Title: Proteins in the 1% SDS-insoluble fraction of vehicle-treated human HEK293T cells

Human HEK293T cells were given DMSO vehicle for 24 hours and then left to recover for 48 hours. Proteins that stayed insoluble through a differential detergent fractionation, ending in 1% SDS, were dissolved in urea and measured. This pellet is meant to capture aggregated or otherwise highly insoluble material, so it is not a whole-cell inventory.

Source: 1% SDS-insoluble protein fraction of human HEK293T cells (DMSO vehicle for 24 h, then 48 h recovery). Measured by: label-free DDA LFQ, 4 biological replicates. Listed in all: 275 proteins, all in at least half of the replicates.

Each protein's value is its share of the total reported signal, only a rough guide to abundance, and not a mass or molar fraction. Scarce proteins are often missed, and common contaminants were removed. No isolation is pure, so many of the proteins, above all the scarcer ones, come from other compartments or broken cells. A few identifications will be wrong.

Rank,Gene,Amount (%)
1,H4C1,16
2,H2AC18/H2AC20,14
3,H2BC9/H2BC18,11
4,H3C15,6
5,H1-2,5.8
6,RPL32,5.3
7,ACTG1,2.1
8,RPL15,1.5
9,VIM,1
10,EEF1A1/EEF1A1P5,0.99
11,SRRM2,0.89
12,RPS27A/UBB/UBC,0.81
13,PCM1,0.77
14,NPM1,0.71
15,HMGN2,0.68
16,CEP131,0.65
17,TUBA1B,0.65
18,RPL13,0.58
19,SRSF3,0.55
20,PCNT,0.53
21,SLC25A5,0.52
22,RPL31,0.5
23,H2BC17,0.5
24,RPL18,0.49
25,RPL34,0.49
26,RPL27,0.47
27,HNRNPA2B1,0.46
28,GAPDH,0.46
29,TUBB4B,0.45
30,SFPQ,0.4
31,HNRNPA1/HNRNPA1L2,0.39
32,H2AZ2/H2AZ1,0.34
33,RPS9,0.34
34,HNRNPU,0.33
35,FBL,0.32
36,RPS16,0.31
37,KIF23,0.3
38,CDK5RAP2,0.3
39,HSP90AB1,0.3
40,PRDX1,0.28
41,RPL39P5/RPL39,0.28
42,RPL8,0.28
43,DDX3X/DDX3Y,0.27
44,SRSF7,0.27
45,RPL23A,0.26
46,HSPA1B/HSPA1A,0.26
47,RPL23,0.26
48,RPL6,0.26
49,RPS3,0.26
50,SERBP1,0.25
51,RPS4X,0.25
52,PARP1,0.24
53,RPS8,0.24
54,HSPA8,0.23
55,RPL17,0.23
56,RPL36,0.23
57,RPS14,0.23
58,RPL7,0.22
59,RPL7A,0.22
60,RPL4,0.22
61,RBM39,0.21
62,RPS25,0.21
63,RPL26,0.21
64,DDX5,0.2
65,CEP250,0.2
66,ANXA2/ANXA2P2,0.2
67,RPS18,0.2
68,HNRNPK,0.19
69,LUC7L2,0.19
70,RBMX,0.19
71,RPL10,0.19
72,RPS11,0.18
73,DDX17,0.18
74,TUBB,0.17
75,HMGN1,0.17
76,RPS13,0.17
77,EEF2,0.16
78,RPS23,0.16
79,SRSF1,0.15
80,HNRNPH1,0.14
81,RPS2,0.14
82,RPS7,0.14
83,DDX21,0.14
84,RPL24,0.14
85,RPL28,0.14
86,NCL,0.14
87,PKP1,0.13
88,DHX9,0.13
89,RPL38,0.13
90,RPL11,0.13
91,RPL3,0.12
92,RPL22,0.12
93,CEP350,0.12
94,S100A8,0.12
95,HSPA9,0.12
96,FABP5,0.12
97,AKAP9,0.12
98,DDX46,0.12
99,RPL21,0.12
100,RPS20,0.12
101,HNRNPM,0.11
102,EIF4A1,0.11
103,RPL5,0.11
104,CEP152,0.11
105,HNRNPC,0.11
106,RPL18A,0.11
107,PKM,0.11
108,RPL14,0.11
109,RPS27,0.11
110,CEP192,0.11
111,HNRNPA3,0.11
112,SRSF4,0.1
113,RPS15A,0.1
114,RPS17,0.1
115,CEP128,0.1
116,RPS15,0.099
117,RPL13A,0.099
118,PRDX2,0.099
119,RPS6,0.098
120,KIF14,0.094
121,NIN,0.091
122,MIB1,0.089
123,RPL35,0.089
124,LMNB1,0.089
125,SNRNP70,0.088
126,TUFM,0.084
127,NCCRP1,0.084
128,HSP90AA1,0.083
129,ODF2,0.08
130,AZGP1,0.078
131,RPL19,0.078
132,TXN,0.078
133,PPIA,0.075
134,PCBP1,0.074
135,PHGDH,0.074
136,ARG1,0.073
137,ALYREF,0.073
138,CAT,0.07
139,HMGA1,0.07
140,RPL35A,0.07
141,HSPD1,0.067
142,CKB,0.067
143,CEP68,0.066
144,ILF3,0.065
145,HNRNPL,0.064
146,ENO1,0.064
147,RPS3A,0.064
148,RPS26/RPS26P11,0.064
149,RPLP0/RPLP0P6,0.064
150,AMOT,0.064
151,RBM14,0.063
152,SRSF10,0.062
153,DDX39B,0.061
154,SRSF11,0.06
155,POF1B,0.058
156,RPL9,0.058
157,MACROH2A1,0.057
158,EWSR1,0.056
159,H1-10,0.056
160,RPL12,0.056
161,MATR3,0.055
162,U2AF2,0.054
163,RACK1,0.053
164,BLMH,0.052
165,LGALS7,0.052
166,U2AF1,0.05
167,FUS,0.05
168,SNRPN/SNRPB,0.05
169,H1-0,0.049
170,THRAP3,0.049
171,GNAI2,0.048
172,RPS19,0.047
173,NONO,0.047
174,SRSF2,0.043
175,CLTC,0.043
176,NOLC1,0.043
177,ANXA1,0.041
178,CEP135,0.041
179,BCLAF1,0.041
180,NACA,0.039
181,RAN,0.039
182,CEP170,0.036
183,CIT,0.036
184,EEF1G,0.035
185,RPS10,0.035
186,SSX2IP,0.033
187,TRA2A,0.033
188,PCBP2,0.032
189,HSPB1,0.032
190,ALDOA,0.032
191,SNRPD2,0.031
192,LUC7L3,0.029
193,ATP5F1A,0.028
194,RPL29,0.027
195,MYH9,0.027
196,FAU,0.026
197,HAL,0.026
198,KIF7,0.026
199,TPI1,0.025
200,CPNE3,0.024
201,TRA2B,0.024
202,RSL1D1,0.024
203,HNRNPA0,0.024
204,COL4A2,0.024
205,KHDRBS1,0.024
206,PNN,0.024
207,TBC1D31,0.023
208,PGK1,0.023
209,NOP2,0.022
210,EIF4A3,0.022
211,RPL37A,0.022
212,H1-4,0.022
213,ECM1,0.021
214,LDHB,0.02
215,IRS4,0.019
216,S100A14,0.018
217,KPNB1,0.017
218,PRP4K,0.017
219,FASN,0.017
220,EBNA1BP2,0.016
221,DHX15,0.016
222,GNB2,0.016
223,SUPT16H,0.016
224,OFD1,0.016
225,PPIB,0.015
226,PRPF38B,0.015
227,RPL36A,0.015
228,CEP63,0.015
229,ATAD3A,0.015
230,CEP290,0.014
231,CRNN,0.013
232,S100A16,0.013
233,SLC25A6,0.013
234,HNRNPF,0.013
235,EIF5A/EIF5AL1,0.012
236,HMGN4,0.012
237,ZG16B,0.012
238,DDX18,0.012
239,LYZ,0.012
240,SRRM1,0.011
241,CCT4,0.011
242,MMTAG2,0.011
243,PGAM5,0.011
244,CKMT1A,0.011
245,PTBP1,0.011
246,PLK1,0.0098
247,SLC25A3,0.0095
248,RACGAP1,0.0095
249,MACROH2A2,0.0094
250,ISOC1,0.009
251,PFN1,0.0084
252,SCAF1,0.0083
253,LRPPRC,0.0079
254,C2CD3,0.0078
255,CCT3,0.0075
256,ALDH18A1,0.0072
257,ETFA,0.0072
258,SHMT2,0.0072
259,CEP120,0.007
260,MDC1,0.0069
261,NKAP,0.0068
262,DDX1,0.0065
263,NME2/NME2P1,0.0063
264,SPICE1,0.0063
265,AHNAK,0.0056
266,HSD17B10,0.0055
267,G3BP1,0.0055
268,PAICS,0.0052
269,CCT8,0.0049
270,HADHA,0.0046
271,PDHB,0.0044
272,CEP97,0.0042
273,SNRNP200,0.0039
274,HNRNPH3,0.0033
275,MTHFD1,0.0019

Core histones and histone H1.2 lead the list, and many large ribosomal subunit proteins also rank high. Centrosome and centriolar satellite scaffolds such as PCM1, CEP131, pericentrin and CDK5RAP2 are also prominent, which fits chromatin, ribosomes and centrosomal assemblies resisting solubilization in SDS.